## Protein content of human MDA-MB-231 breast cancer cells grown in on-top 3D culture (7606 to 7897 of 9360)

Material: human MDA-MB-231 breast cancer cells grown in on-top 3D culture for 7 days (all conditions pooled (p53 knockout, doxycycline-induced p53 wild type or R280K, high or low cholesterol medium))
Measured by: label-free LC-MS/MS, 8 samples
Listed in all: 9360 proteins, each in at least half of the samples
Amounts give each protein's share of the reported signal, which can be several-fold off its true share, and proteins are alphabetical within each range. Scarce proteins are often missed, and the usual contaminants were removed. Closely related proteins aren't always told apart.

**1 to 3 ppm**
ABCA7 – Phospholipid-transporting ATPase ABCA7
ABCC2 – ATP-binding cassette sub-family C member 2
ABHD17C – Alpha/beta hydrolase domain-containing protein 17C
ABTB1 – Ankyrin repeat and BTB/POZ domain-containing protein 1
ADAT2 – tRNA-specific adenosine deaminase 2
AKR1B10 – Aldo-keto reductase family 1 member B10
AKTIP – AKT-interacting protein
ALG14 – UDP-N-acetylglucosamine transferase subunit ALG14
ALKBH1 – Nucleic acid dioxygenase ALKBH1
ALKBH2 – DNA oxidative demethylase ALKBH2
ALPK1 – Alpha-protein kinase 1
ANKRD10 – Ankyrin repeat domain-containing protein 10
ANKRD12 – Ankyrin repeat domain-containing protein 12
ANKRD13D – Ankyrin repeat domain-containing protein 13D
ANKRD49 – Ankyrin repeat domain-containing protein 49
ANO8 – Anoctamin-8
ANOS1 – Anosmin-1
ANXA8 – Annexin A8
AP5S1 – AP-5 complex subunit sigma-1
APOL6 – Apolipoprotein L6
ARNT2 – Aryl hydrocarbon receptor nuclear translocator 2
ARSD – Arylsulfatase D
ARSL – Arylsulfatase L
AS3MT – Arsenite methyltransferase
ASB9 – Ankyrin repeat and SOCS box protein 9
ASNSD1 – Asparagine synthetase domain-containing protein 1
ATG14 – Beclin 1-associated autophagy-related key regulator
ATG16L2 – Protein Atg16l2
ATXN7 – Ataxin-7
B3GNTL1 – Queuosine-tRNA galactosyltransferase
BCL3 – B-cell lymphoma 3 protein
BORCS8 – BLOC-1-related complex subunit 8
C1orf159 – Uncharacterized protein C1orf159
CA12 – Carbonic anhydrase 12
CARD10 – Caspase recruitment domain-containing protein 10
CCBE1 – Collagen and calcium-binding EGF domain-containing protein 1
CCRL2 – C-C chemokine receptor-like 2
CDH11 – Cadherin-11
CDK8 – Cyclin-dependent kinase 8
CENPT – Centromere protein T
CEP112 – Centrosomal protein of 112 kDa
CFAP410 – Cilia- and flagella-associated protein 410
CHKB – Choline/ethanolamine kinase
CHURC1 – Protein Churchill
CLK1 – Dual specificity protein kinase CLK1
CNTRL – Centriolin
COX10 – Protoheme IX farnesyltransferase, mitochondrial
CPQ – Carboxypeptidase Q
CRACR2A – EF-hand calcium-binding domain-containing protein 4B
CRY2 – Cryptochrome-2
CSGALNACT1 – Chondroitin sulfate N-acetylgalactosaminyltransferase 1
CYB5D2 – Neuferricin
CYREN – Cell cycle regulator of non-homologous end joining
CYTH3 – Cytohesin-3
DCN – Decorin
DCUN1D4 – DCN1-like protein 4
DDI1 – Protein DDI1 homolog 1
DDIT4 – DNA damage-inducible transcript 4 protein
DEAF1 – Deformed epidermal autoregulatory factor 1 homolog
DGKH – Diacylglycerol kinase eta
DMBT1 – Scavenger receptor cysteine-rich domain-containing protein DMBT1
DNAJC14 – DnaJ homolog subfamily C member 14
DTWD1 – tRNA-uridine aminocarboxypropyltransferase 1
DUSP4 – Dual specificity protein phosphatase 4
DZIP3 – E3 ubiquitin-protein ligase DZIP3
EFNB1 – Ephrin-B1
EHF – ETS homologous factor
ELMO3 – Engulfment and cell motility protein 3
ENOX2 – Ecto-NOX disulfide-thiol exchanger 2
EOLA1 – Protein EOLA1
EPCAM – Epithelial cell adhesion molecule
EPS8L1 – Epidermal growth factor receptor kinase substrate 8-like protein 1
ERC2 – ERC protein 2
ERMARD – Endoplasmic reticulum membrane-associated RNA degradation protein
ESCO2 – N-acetyltransferase ESCO2
ETNK2 – Ethanolamine kinase 2
FAM193B – Protein FAM193B
FAM83B – Protein FAM83B
FAM83D – Protein FAM83D
FAM89A – Protein FAM89A
FANCB – Fanconi anemia group B protein
FANCD2 – Fanconi anemia group D2 protein
FANCL – E3 ubiquitin-protein ligase FANCL
FASTK – Fas-activated serine/threonine kinase
FBXL3 – F-box/LRR-repeat protein 3
FBXO32 – F-box only protein 32
FBXO4 – F-box only protein 4
FIZ1 – Flt3-interacting zinc finger protein 1
FOXJ2 – Forkhead box protein J2
FOXO3 – Forkhead box protein O3
FYN – Tyrosine-protein kinase Fyn
GABARAPL1 – Gamma-aminobutyric acid receptor-associated protein-like 1
GARRE1 – Granule associated Rac and RHOG effector protein 1
GDPD1 – Lysophospholipase D GDPD1
GLRX2 – Glutaredoxin-2, mitochondrial
GON4L – GON-4-like protein
GPANK1 – G patch domain and ankyrin repeat-containing protein 1
GPATCH2 – G patch domain-containing protein 2
GRID1 – Glutamate receptor ionotropic, delta-1
GTF2H2 – General transcription factor IIH subunit 2
HNRNPCL1 – Heterogeneous nuclear ribonucleoprotein C-like 1
HPCAL4 – Hippocalcin-like protein 4
HS6ST2 – Heparan-sulfate 6-O-sulfotransferase 2
ICAM5 – Intercellular adhesion molecule 5
IDNK – Probable gluconokinase
IFNAR1 – Interferon alpha/beta receptor 1
ING5 – Inhibitor of growth protein 5
INO80B – INO80 complex subunit B
IPP – Actin-binding protein IPP
IRF7 – Interferon regulatory factor 7
ITGA7 – Integrin alpha-7
ITGB8 – Integrin beta-8
JMY – Junction-mediating and -regulatory protein
JRKL – Jerky protein homolog-like
KAT6B – Histone acetyltransferase KAT6B
KCTD21 – BTB/POZ domain-containing protein KCTD21
KDM8 – Bifunctional peptidase and arginyl-hydroxylase JMJD5
KIF7 – Kinesin-like protein KIF7
KLHDC10 – Kelch domain-containing protein 10
KLHL5 – Kelch-like protein 5
KSR1 – Kinase suppressor of Ras 1
LATS2 – Serine/threonine-protein kinase LATS2
LAYN – Layilin
LIN52 – Protein lin-52 homolog
LNX1 – E3 ubiquitin-protein ligase LNX
LPXN – Leupaxin
LYSMD3 – LysM and putative peptidoglycan-binding domain-containing protein 3
MAN1A1 – Mannosyl-oligosaccharide 1,2-alpha-mannosidase IA
MANEAL – Glycoprotein endo-alpha-1,2-mannosidase-like protein
MAP3K21 – Mitogen-activated protein kinase kinase kinase 21
MAP3K3 – Mitogen-activated protein kinase kinase kinase 3
MAPK6 – Mitogen-activated protein kinase 6
MARK4 – MAP/microtubule affinity-regulating kinase 4
MAZ – Myc-associated zinc finger protein
MED29 – Mediator of RNA polymerase II transcription subunit 29
MED31 – Mediator of RNA polymerase II transcription subunit 31
MICB – MHC class I polypeptide-related sequence B
MIER3 – Mesoderm induction early response protein 3
MLX – Max-like protein X
MMADHC – Cobalamin trafficking protein CblD
MMP19 – Matrix metalloproteinase-19
MND1 – Meiotic nuclear division protein 1 homolog
MORC4 – MORC family CW-type zinc finger protein 4
MTFR2 – Mitochondrial fission regulator 2
MYH4 – Myosin-4
NAA11 – N-alpha-acetyltransferase 11
NAA38 – N-alpha-acetyltransferase 38, NatC auxiliary subunit
NATD1 – Protein NATD1
NDUFC1 – NADH dehydrogenase [ubiquinone] 1 subunit C1, mitochondrial
NEU3 – Sialidase-3
NFKBIA – NF-kappa-B inhibitor alpha
NHSL1 – NHS-like protein 1
NUDT18 – 8-oxo-dGDP phosphatase NUDT18
OGFOD2 – 2-oxoglutarate and iron-dependent oxygenase domain-containing protein 2
OTUB2 – Ubiquitin thioesterase OTUB2
OTUD5 – OTU domain-containing protein 5
PALM3 – Paralemmin-3
PAQR4 – Progestin and adipoQ receptor family member 4
PDE8A – High affinity cAMP-specific and IBMX-insensitive 3',5'-cyclic phosphodiesterase 8A
PGAP6 – Post-GPI attachment to proteins factor 6
PHLPP1 – PH domain leucine-rich repeat-containing protein phosphatase 1
PIGQ – Phosphatidylinositol N-acetylglucosaminyltransferase subunit Q
PLA2G6 – 85/88 kDa calcium-independent phospholipase A2
PLEKHB2 – Pleckstrin homology domain-containing family B member 2
PLXNB1 – Plexin-B1
POLE4 – DNA polymerase epsilon subunit 4
POLK – DNA polymerase kappa
PORCN – Protein-serine O-palmitoleoyltransferase porcupine
POTEJ – POTE ankyrin domain family member J
PPP2R3C – Serine/threonine-protein phosphatase 2A regulatory subunit B'' subunit gamma
PRDM2 – PR domain zinc finger protein 2
PRELID3B – PRELI domain containing protein 3B
PRICKLE2 – Prickle-like protein 2
PROSER1 – Proline and serine-rich protein 1
PTOV1 – Prostate tumor-overexpressed gene 1 protein
PTP4A1 – Protein tyrosine phosphatase type IVA 1
PTPDC1 – Protein tyrosine phosphatase domain-containing protein 1
PWWP2B – PWWP domain-containing protein 2B
R3HCC1L – Coiled-coil domain-containing protein R3HCC1L
R3HDM2 – R3H domain-containing protein 2
R3HDM4 – R3H domain-containing protein 4
RAB38 – Ras-related protein Rab-38
RAD51C – DNA repair protein RAD51 homolog 3
RAD54L2 – Helicase ARIP4
RASAL1 – RasGAP-activating-like protein 1
RASSF4 – Ras association domain-containing protein 4
RASSF8 – Ras association domain-containing protein 8
RBM38 – RNA-binding protein 38
RBM4B – RNA-binding protein 4B
RBP1 – Retinol-binding protein 1
RBPMS – RNA-binding protein with multiple splicing
RECQL4 – ATP-dependent DNA helicase Q4
RESF1 – Retroelement silencing factor 1
RFXAP – Regulatory factor X-associated protein
RGP1 – RAB6A-GEF complex partner protein 2
RHBDD3 – Rhomboid domain-containing protein 3
RNASE4 – Ribonuclease 4
RNF138 – E3 ubiquitin-protein ligase RNF138
RNF168 – E3 ubiquitin-protein ligase RNF168
RPL22L1 – Ribosomal protein eL22-like
RPP21 – Ribonuclease P protein subunit p21
RRAGA – Ras-related GTP-binding protein A
RRAGB – Ras-related GTP-binding protein B
S100A14 – Protein S100-A14
SAPCD2 – Suppressor APC domain-containing protein 2
SARAF – Store-operated calcium entry-associated regulatory factor
SCNM1 – Sodium channel modifier 1
SERPING1 – Plasma protease C1 inhibitor
SGCB – Beta-sarcoglycan
SGK3 – Serine/threonine-protein kinase Sgk3
SH2D3A – SH2 domain-containing protein 3A
SHPRH – E3 ubiquitin-protein ligase SHPRH
SIRT7 – NAD-dependent protein deacetylase sirtuin-7
SLC27A2 – Long-chain fatty acid transport protein 2
SLC35A1 – CMP-sialic acid transporter
SLC35C2 – Solute carrier family 35 member C2
SLC39A8 – Metal cation symporter ZIP8
SMIM11 – Small integral membrane protein 11
SMIM13 – Small integral membrane protein 13
SMYD4 – Protein-lysine N-methyltransferase SMYD4
SNAPC1 – snRNA-activating protein complex subunit 1
SP4 – Transcription factor Sp4
SPHK2 – Sphingosine kinase 2
SPRED2 – Sprouty-related, EVH1 domain-containing protein 2
SSX2IP – Afadin- and alpha-actinin-binding protein
STAT5A – Signal transducer and activator of transcription 5A
STX2 – Syntaxin-2
SUMO3 – Small ubiquitin-related modifier 3
TAB3 – TGF-beta-activated kinase 1 and MAP3K7-binding protein 3
TADA1 – Transcriptional adapter 1
TAF1A – TATA box-binding protein-associated factor RNA polymerase I subunit A
TAF1C – TATA box-binding protein-associated factor RNA polymerase I subunit C
TAGLN – Transgelin
TBC1D12 – TBC1 domain family member 12
TBC1D16 – TBC1 domain family member 16
TBC1D7 – TBC1 domain family member 7
TCN2 – Transcobalamin-2
TDRP – Testis development-related protein
TEN1 – CST complex subunit TEN1
TFPI2 – Tissue factor pathway inhibitor 2
TFPT – TCF3 fusion partner
THUMPD2 – U6 snRNA (guanine-N(2))-methyltransferase THUMPD2
TICAM2 – TIR domain-containing adapter molecule 2
TIGD2 – Tigger transposable element-derived protein 2
TLCD3A – TLC domain-containing protein 3A
TMEM154 – Transmembrane protein 154
TMEM186 – Transmembrane protein 186
TMEM39A – Transmembrane protein 39A
TMEM54 – Transmembrane protein 54
TNFRSF10D – Tumor necrosis factor receptor superfamily member 10D
TNFSF9 – Tumor necrosis factor ligand superfamily member 9
TNS4 – Tensin-4
TRPS1 – Zinc finger transcription factor Trps1
TRPT1 – tRNA 2'-phosphotransferase 1
TTC14 – Tetratricopeptide repeat protein 14
TXNDC16 – Thioredoxin domain-containing protein 16
ULK3 – Serine/threonine-protein kinase ULK3
USP30 – Ubiquitin carboxyl-terminal hydrolase 30
USP43 – Ubiquitin carboxyl-terminal hydrolase 43
USP54 – Ubiquitin carboxyl-terminal hydrolase 54
VWA5A – von Willebrand factor A domain-containing protein 5A
WDR83 – WD repeat domain-containing protein 83
WEE1 – Wee1-like protein kinase
WNK3 – Serine/threonine-protein kinase WNK3
YOD1 – Ubiquitin thioesterase OTU1
ZBED6 – Zinc finger BED domain-containing protein 6
ZBTB43 – Zinc finger and BTB domain-containing protein 43
ZC3H6 – Zinc finger CCCH domain-containing protein 6
ZC3H8 – Zinc finger CCCH domain-containing protein 8
ZDHHC23 – Palmitoyltransferase ZDHHC23
ZDHHC9 – Palmitoyltransferase ZDHHC9
ZFAND6 – AN1-type zinc finger protein 6
ZFYVE27 – Protrudin
ZHX2 – Zinc fingers and homeoboxes protein 2
ZMAT3 – Zinc finger matrin-type protein 3
ZMAT5 – Zinc finger matrin-type protein 5
ZNF250 – Zinc finger protein 250
ZNF440 – Zinc finger protein 440
ZNF526 – Zinc finger protein 526
ZNF532 – Zinc finger protein 532
ZNF569 – Zinc finger protein 569
ZNF646 – Zinc finger protein 646
ZNF652 – Zinc finger protein 652
ZNF658 – Zinc finger protein 658
ZNF740 – Zinc finger protein 740
ZNF77 – Zinc finger protein 77
ZNF791 – Zinc finger protein 791
ZNF845 – Zinc finger protein 845
ZNF865 – Zinc finger protein 865
ZNHIT3 – Zinc finger HIT domain-containing protein 3
ZSCAN2 – Zinc finger and SCAN domain-containing protein 2
ZSWIM9 – Uncharacterized protein ZSWIM9